Title: Canis lupus Aspartate aminotransferase (GOT1) [A0A0B4J195]

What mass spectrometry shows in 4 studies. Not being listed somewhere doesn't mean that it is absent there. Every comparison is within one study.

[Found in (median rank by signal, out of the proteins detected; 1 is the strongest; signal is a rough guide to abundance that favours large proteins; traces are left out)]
  cerebrospinal fluid — no. 140 of 1000 (1 study)
  mammary tumor — no. 520 of 2000 (1 study)
  endothelial colony-forming cells — no. 1100 of 7200 (1 study)

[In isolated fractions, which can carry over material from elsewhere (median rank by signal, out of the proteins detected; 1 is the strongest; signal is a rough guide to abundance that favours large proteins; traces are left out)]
  cerebrospinal fluid, depleted of abundant proteins — no. 150 of 1100 (1 study)
  duodenum, mucus — no. 340 of 3300 (1 study)
  cerebrospinal fluid, extracellular vesicles — no. 240 of 1300 (1 study)
  jejunum, mucus — no. 440 of 3500 (1 study)
  ileum, mucus — no. 470 of 3100 (1 study)
  proximal colon, mucus — no. 480 of 3200 (1 study)
  cerebrospinal fluid, SEC fraction 5 — no. 300 of 1200 (1 study)
  distal colon, mucus — no. 590 of 3600 (1 study)
  cecum, mucus — no. 530 of 2700 (1 study)

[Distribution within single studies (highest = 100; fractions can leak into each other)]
  fractions of cerebrospinal fluid: whole 100, depleted of abundant proteins 91, extracellular vesicles 39, SEC fraction 5 18, down to SEC fraction 4 6

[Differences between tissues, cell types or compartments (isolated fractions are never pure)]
  SEC fraction 3 (EV-enriched) vs intact CSF — pooled cerebrospinal fluid from dogs — 2.3× lower (n=3)
  SEC fraction 3 vs SEC fraction 4 — pooled cerebrospinal fluid from dogs — 4.1× higher (n=3)